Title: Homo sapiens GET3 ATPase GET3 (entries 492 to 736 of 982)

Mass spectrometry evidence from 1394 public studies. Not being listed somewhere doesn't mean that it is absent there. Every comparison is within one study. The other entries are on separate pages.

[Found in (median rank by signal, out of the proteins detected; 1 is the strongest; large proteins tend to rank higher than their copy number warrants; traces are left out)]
bone marrow mesenchymal progenitor cells — rank 1100 of 3500 (1 study)
dorsolateral prefrontal cortex — rank 980 of 2800 (1 study)
retinal pigment epithelium — rank 1500 of 7100 (1 study)
CD4+CCR6+ T cells — rank 1300 of 5000 (1 study)
tumor-associated macrophages — rank 1200 of 4700 (2 studies, 490 to 2000)
OE19 cells — rank 1000 of 3200 (1 study)
MCF10A cells — rank 1200 of 4500 (10 studies, middle half 1000 to 1400)
CD8+ T cells — rank 970 of 2800 (2 studies, 740 to 1200)
astrocytes (Homo sapiens with Human immunodeficiency virus 1 with Severe acute respiratory syndrome coronavirus 2) — rank 1400 of 5600 (1 study)
keratinocytes — rank 1200 of 4100 (6 studies, 910 to 1300)
myotubes — rank 930 of 2500 (3 studies, 570 to 1300)
A549-ACE2 cells (Homo sapiens with Severe acute respiratory syndrome-related coronavirus) — rank 1400 of 5700 (1 study)
naive pluripotent stem cells — rank 1200 of 4300 (1 study)
pericytes (Homo sapiens with Human immunodeficiency virus 1 with Severe acute respiratory syndrome coronavirus 2) — rank 1500 of 6500 (1 study)
colorectal tumor — rank 1200 of 4000 (5 studies, 1000 to 1600)
astrocytes — rank 1200 of 4000 (3 studies, 1000 to 1400)
coronary artery smooth muscle cells — rank 1100 of 3600 (2 studies, 1000 to 1200)
SW620 cells — rank 1300 of 5000 (6 studies, 780 to 2200)
Hs 578T cells — rank 1400 of 5600 (2 studies, 1100 to 1700)
SK-OV-3 cells — rank 1200 of 4400 (4 studies, 640 to 1700)
thymus — rank 1000 of 3100 (1 study)
meningioma — rank 870 of 2100 (1 study)
SUP-T1 cells — rank 980 of 2700 (2 studies, 840 to 1100)
astrocytes (Homo sapiens with Severe acute respiratory syndrome coronavirus 2) — rank 1400 of 5600 (1 study)
HT-29 cells — rank 1600 of 7500 (5 studies, 720 to 4500)
WPMY-1 cells — rank 1000 of 3100 (1 study)
naive T cells — rank 1400 of 5400 (1 study)
WM-266-4 cells — rank 940 of 2500 (1 study)
skin — rank 1100 of 3400 (10 studies, middle half 660 to 1300)
meibomian gland carcinoma cells — rank 1200 of 3800 (1 study)
fibroblasts (Homo sapiens with Human betaherpesvirus 5) — rank 1600 of 6900 (1 study)
AsPC-1 cells — rank 1200 of 4000 (3 studies, 1000 to 1200)
A549-ACE2 cells — rank 1400 of 5700 (3 studies, 1400 to 2400)
air-liquid interface bronchial epithelial cultures (Homo sapiens with Rhinovirus C) — rank 840 of 1900 (1 study)
choroid plexus organoids — rank 1500 of 6300 (1 study)
renal proximal tubular epithelial cells — rank 1700 of 7500 (1 study)
PL45 cells — rank 950 of 2500 (1 study)
SNU-387 cells — rank 1500 of 6300 (2 studies, 900 to 2100)
HepG2 cells — rank 1500 of 6200 (19 studies, middle half 1300 to 1700)
PLB-985 cells — rank 1500 of 5900 (1 study)
monocyte-derived dendritic cells — rank 880 of 2100 (1 study)
bone marrow mesenchymal stem cells — rank 1000 of 2900 (2 studies, 780 to 1300)
NCI-H292 cells — rank 860 of 2000 (1 study)
mesenchymal stem cells — rank 1300 of 4800 (4 studies, 1100 to 2600)
tear fluid — rank 1100 of 3000 (5 studies, 800 to 1200)
pericytes (Homo sapiens with Severe acute respiratory syndrome coronavirus 2) — rank 1500 of 6500 (1 study)
iPSC-derived astrocytes (Homo sapiens with JC polyomavirus) — rank 1700 of 7600 (1 study)
hepatocyte-like cells — rank 1100 of 3300 (1 study)
THP-1 cells (Homo sapiens with Mycobacterium marinum) — rank 1100 of 3100 (1 study)
SK-N-SH cells (Homo sapiens with Severe acute respiratory syndrome coronavirus 2) — rank 1300 of 4600 (1 study)
hTERT-BJ-5ta fibroblasts — rank 930 of 2300 (1 study)
A1847 cells — rank 1300 of 4400 (1 study)
K029A cells — rank 1600 of 6600 (1 study)
blastocyst — rank 1500 of 5800 (1 study)
renal proximal tubular epithelial cells (Homo sapiens with BK polyomavirus) — rank 1700 of 7500 (1 study)
sputum — rank 910 of 2200 (2 studies, 700 to 1100)
A549-ACE2 cells (Homo sapiens with Severe acute respiratory syndrome coronavirus 2) — rank 1500 of 5700 (3 studies, 1500 to 2300)
MRC-5 cells — rank 1300 of 4700 (2 studies, 740 to 1900)
adipose tissue mast cells — rank 1100 of 3000 (1 study)
VM-Cub-1 cells — rank 960 of 2400 (1 study)
stratum corneum — rank 1200 of 3500 (1 study)
PEER cells — rank 1100 of 3400 (1 study)
menstrual blood-derived mesenchymal stem cells — rank 700 of 1300 (1 study)
cerebellum — rank 1200 of 3700 (4 studies, 800 to 1700)
H1688 cells — rank 910 of 2200 (1 study)
colorectal cancer organoids — rank 1600 of 6200 (3 studies, 940 to 2300)
HEK293T cells — rank 1400 of 5300 (44 studies, middle half 980 to 1700)
iPSC-derived neural cells — rank 1800 of 8300 (1 study)
SNU-C5 cells (Homo sapiens with Escherichia coli) — rank 1900 of 9100 (1 study)
N/TERT-1 keratinocytes — rank 1600 of 6900 (1 study)
MCF7 and T47D cells — rank 1700 of 7400 (1 study)
colon organoids — rank 1100 of 3300 (3 studies, 1100 to 1200)
gastric tumor tissue — rank 760 of 1500 (1 study)
SIG-M5 cells — rank 1500 of 5800 (1 study)
Burkitt lymphoma tumor — rank 1400 of 4900 (1 study)
SF188 cells — rank 1000 of 2800 (1 study)
occipital cortex — rank 1200 of 3800 (1 study)
92-1 cells — rank 1100 of 2900 (1 study)
endothelial cells — rank 1300 of 4300 (1 study)
H1975 cells — rank 1100 of 3000 (1 study)
HEK293T cells (Homo sapiens with Severe acute respiratory syndrome coronavirus 2) — rank 1400 of 5200 (1 study)
colon mucosa — rank 1200 of 3700 (4 studies, 1100 to 1800)
HEL cells — rank 1500 of 5500 (1 study)
gastric cancer cell lines — rank 1700 of 7500 (1 study)
skeletal muscle — rank 1000 of 2400 (12 studies, middle half 860 to 1200)
embryo — rank 700 of 1200 (1 study)
left atrium — rank 1500 of 5300 (1 study)
carotid atherosclerotic plaque — rank 1100 of 3000 (2 studies, 670 to 1600)
SNU-C5 cells — rank 1800 of 8000 (1 study)
primary hepatocytes — rank 1500 of 5400 (2 studies, 1400 to 1600)
jejunal mucosa — rank 1600 of 6400 (1 study)
low-density neutrophils — rank 1200 of 3200 (1 study)
skin mast cells — rank 1100 of 2900 (1 study)
KM12 cells — rank 1500 of 5500 (2 studies, 940 to 2100)
fibroblasts (Homo sapiens with Murine respirovirus) — rank 1800 of 7300 (1 study)
cerebellar cortex — rank 790 of 1500 (1 study)
drain fluid — rank 790 of 1500 (1 study)
JHOC-5 cells — rank 1700 of 6900 (2 studies, 1200 to 2200)
acute myeloid leukemia cells — rank 1300 of 4300 (1 study)
HSC-6 cells — rank 1200 of 3200 (1 study)
blood neutrophils — rank 1300 of 3800 (9 studies, middle half 960 to 1400)
parietal cortex — rank 1300 of 3700 (1 study)
NB4 cells — rank 1400 of 4900 (2 studies, 1200 to 1700)
HPNE cells — rank 1500 of 4900 (1 study)
ALL-SIL cells — rank 1200 of 3300 (1 study)
SW48 cells — rank 1200 of 3400 (1 study)
U1 cells (Homo sapiens with Human immunodeficiency virus 1) — rank 1700 of 6400 (1 study)
Caco-2 cells (Homo sapiens with Severe acute respiratory syndrome coronavirus 2) — rank 1500 of 5100 (4 studies, 1200 to 3100)
SaOS-2 cells — rank 1500 of 5400 (2 studies, 540 to 2500)
OCI-AML2 cells — rank 1500 of 5200 (2 studies, 1400 to 1600)
KGN cells — rank 1300 of 4100 (3 studies, 830 to 1400)
prefrontal cortex — rank 1500 of 5000 (2 studies, 630 to 2300)
bone marrow stromal stem cells — rank 1300 of 3700 (1 study)
breast cell lines — rank 1000 of 2300 (1 study)
myoblasts — rank 1100 of 2700 (2 studies, 880 to 1300)
muscle-tendon tissue — rank 1100 of 3000 (1 study)
RT-112 cells — rank 1100 of 2600 (2 studies, 610 to 1500)
CCRF-CEM cells — rank 1300 of 3600 (1 study)
HCT-15 cells — rank 1600 of 5900 (2 studies, 580 to 2700)
lymph node — rank 950 of 2000 (1 study)
lung — rank 1200 of 3400 (9 studies, middle half 1100 to 1300)
AC16 cells (Homo sapiens with Severe acute respiratory syndrome coronavirus 2) — rank 1400 of 4400 (1 study)
143B cells — rank 1400 of 4500 (1 study)
sonicate fluid — rank 1100 of 2700 (1 study)
hippocampus — rank 1400 of 4100 (4 studies, 1100 to 2000)
Caki-1 cells — rank 1100 of 2800 (2 studies, 1100 to 1200)
regulatory T cells — rank 1200 of 3100 (1 study)
CD8+ T cell clones — rank 1100 of 2800 (1 study)
pancreatic tumor stroma — rank 940 of 1900 (1 study)
lung alveoli — rank 880 of 1700 (1 study)
visceral adipose tissue — rank 960 of 2000 (2 studies, 750 to 1200)
right atrial appendage — rank 1300 of 3900 (1 study)
HCCLM3 cells — rank 1600 of 5800 (1 study)
urothelial tumor cells — rank 1300 of 3700 (1 study)
epiretinal membrane — rank 730 of 1200 (1 study)
SNU-423 cells — rank 1800 of 6600 (1 study)
MUTZ-3 cells — rank 1400 of 4200 (1 study)
HFF-1 cells (Homo sapiens with Monkeypox virus) — rank 1200 of 3000 (1 study)
HSB-2 cells — rank 1300 of 3300 (1 study)
SK-HEP-1 cells — rank 1300 of 3600 (1 study)
glioblastoma stem cells — rank 1200 of 2900 (2 studies, 1100 to 1300)
SiHa cells (Homo sapiens with Human papillomavirus type 16) — rank 1400 of 3900 (1 study)
HSMM-C3 cells — rank 1400 of 4100 (1 study)
dental pulp stem cells — rank 1400 of 4400 (1 study)
H226 cells — rank 1200 of 3100 (1 study)
pancreatic islets — rank 1500 of 4700 (3 studies, 420 to 1600)
HFFF2 cells — rank 1800 of 6700 (1 study)
RH36 cells — rank 1400 of 4300 (1 study)
conventional CD4+ T cells — rank 1200 of 3000 (1 study)
mammary epithelial and breast cancer cell lines — rank 1400 of 4300 (1 study)
lung airway cells — rank 850 of 1500 (1 study)
lymphoblastoid cells — rank 1300 of 3600 (2 studies, 1100 to 1500)
myospheres — rank 1100 of 2500 (1 study)
IMR-32 cells — rank 1300 of 3200 (1 study)
infrarenal aorta — rank 1100 of 2300 (1 study)
Huh7 xenograft tumor (Homo sapiens with Mus musculus) — rank 1500 of 4400 (1 study)
iPSC-derived skeletal muscle cells — rank 760 of 1200 (1 study)
CD3+ T cells — rank 1200 of 3100 (1 study)
MOLT-16 cells — rank 1300 of 3400 (1 study)
HFFF-TERT fibroblasts (Homo sapiens with Human betaherpesvirus 5) — rank 1900 of 7000 (2 studies)
A549 cells (Homo sapiens with Severe acute respiratory syndrome coronavirus 2) — rank 1400 of 4100 (4 studies, 890 to 3500)
HPAC cells — rank 1500 of 4300 (2 studies)
Hep3B2.1-7 cells — rank 1800 of 6600 (1 study)
C3A cells — rank 1300 of 3400 (1 study)
HPDE cells — rank 1100 of 2500 (1 study)
NCI-H1568 cells — rank 1900 of 7200 (1 study)
H292 cells — rank 940 of 1700 (1 study)
adipose-derived stem cells — rank 1300 of 3100 (1 study)
Huh7 cells (Homo sapiens with Poliovirus) — rank 970 of 1800 (1 study)
pancreatic tumor epithelium — rank 1300 of 3200 (1 study)
colon submucosa/wall — rank 1300 of 3000 (1 study)
CD4+ CAR-T cells — rank 1600 of 5100 (1 study)
LOUCY cells — rank 1400 of 3600 (1 study)
BT-20 cells — rank 1800 of 6000 (2 studies, 640 to 2900)
testis — rank 1400 of 3900 (2 studies, 1100 to 1800)
HFFF2 cells (Homo sapiens with Human betaherpesvirus 5) — rank 1900 of 6800 (1 study)
brainstem organoids — rank 1300 of 3000 (1 study)
HLE-B3 cells — rank 1600 of 4600 (1 study)
myoblasts (Homo sapiens with Zika virus) — rank 1300 of 3300 (1 study)
OMM2.3 cells — rank 1300 of 3300 (1 study)
SCC13 cells — rank 1500 of 4400 (1 study)
HBEC3-KT cells — rank 1600 of 4600 (1 study)
HPB-ALL cells — rank 1300 of 3200 (1 study)
semen — rank 1000 of 1800 (1 study)
TEX cells — rank 1900 of 6800 (1 study)
differentiated SH-SY5Y cells — rank 860 of 1300 (1 study)
kidney organoids — rank 1500 of 3800 (2 studies)
tumor pericytes — rank 1800 of 5600 (1 study)
liver — rank 1600 of 4700 (19 studies, middle half 1400 to 1900)
Caco-2 cells — rank 1700 of 4900 (6 studies, 1200 to 2800)
urothelial tumoroids — rank 1500 of 3800 (1 study)
RS4;11 cells — rank 1800 of 5800 (1 study)
pancreatic tumor — rank 1700 of 5100 (4 studies, 1000 to 2800)
bone marrow leukemic blasts — rank 1100 of 2200 (1 study)
jejunal enterocytes — rank 1900 of 6200 (1 study)
umbilical cord blood — rank 1100 of 2200 (1 study)
HPAF-II cells — rank 1500 of 3800 (2 studies, 1200 to 1800)
duodenum — rank 930 of 1500 (1 study)
podocytes — rank 1200 of 2400 (1 study)
HUVEC-CS cells — rank 1900 of 5900 (1 study)
EBC-1 cells — rank 1700 of 5000 (2 studies, 1600 to 1800)
KMS-34 cells — rank 1700 of 4700 (1 study)
KBM-7 cells — rank 2100 of 7500 (1 study)
ovarian clear cell carcinoma cells — rank 1900 of 6100 (1 study)
right atrium — rank 1800 of 5200 (2 studies, 1500 to 2000)
surgical drain fluid — rank 1000 of 1700 (1 study)
VCaP cells — rank 2000 of 6300 (2 studies, 1600 to 2300)
colon — rank 1600 of 4400 (7 studies, 1300 to 3000)
skin-derived mast cells — rank 1600 of 4100 (1 study)
amnion — rank 1100 of 2100 (1 study)
C-33 A cells — rank 920 of 1400 (1 study)
Huh-7 Lunet cells — rank 1300 of 2700 (1 study)
amniotic fluid cells — rank 1300 of 2700 (1 study)
bronchial epithelial cells — rank 1700 of 4600 (2 studies, 1200 to 2200)
type 2 skeletal muscle fibers — rank 1100 of 1900 (1 study)
NIH:OVCAR-3 cells — rank 1800 of 4900 (1 study)
Hs 766T cells — rank 1200 of 2400 (2 studies, 1100 to 1300)
THP-1 macrophages (Homo sapiens with Vaccinia virus) — rank 2100 of 7200 (1 study)
SK-BR-3 cells — rank 1900 of 5600 (3 studies, 1300 to 3300)
neural stem cell spheroids — rank 1300 of 2600 (1 study)
skeletal muscle fibers — rank 1200 of 2200 (3 studies, 690 to 1200)
synovial membrane — rank 2100 of 7000 (1 study)
placental villi (Homo sapiens with Zika virus) — rank 1400 of 3200 (1 study)
SEM cells — rank 2300 of 8100 (1 study)
KM12L4a cells — rank 1900 of 5600 (1 study)
SUIT-2 cells — rank 1200 of 2300 (2 studies, 1200 to 1300)
entorhinal cortex — rank 1800 of 4800 (1 study)
PANC-1 and stellate cell co-culture — rank 1200 of 2000 (1 study)
SiHa cells — rank 970 of 1400 (1 study)
MRC-5 cells (Homo sapiens with Simian adenovirus Y25 with Severe acute respiratory syndrome coronavirus 2) — rank 2000 of 5900 (1 study)
bile — rank 1200 of 2000 (2 studies, 1100 to 1200)
CuFi-5 cells — rank 1600 of 3700 (1 study)
intermediate monocytes — rank 1700 of 4100 (1 study)
Ramos cells — rank 1700 of 4500 (5 studies, 1400 to 3300)
trophectoderm stem cells — rank 1400 of 3000 (1 study)
Huh7 cells (Homo sapiens with SARS coronavirus) — rank 2100 of 6500 (1 study)
frontal lobe — rank 1400 of 3000 (1 study)
A549 cells (Homo sapiens with Simian adenovirus Y25 with Severe acute respiratory syndrome coronavirus 2) — rank 2100 of 6400 (1 study)
BJ fibroblasts — rank 1300 of 2500 (1 study)
293T cells — rank 1900 of 5400 (2 studies, 1200 to 2600)
bone marrow plasma cells — rank 1800 of 4900 (2 studies, 1600 to 2100)
anus — rank 1300 of 2600 (1 study)
SW1710 cells — rank 1300 of 2500 (1 study)
type 1 skeletal muscle fibers — rank 1200 of 1900 (1 study)
midbrain organoids — rank 1800 of 4400 (2 studies, 820 to 2700)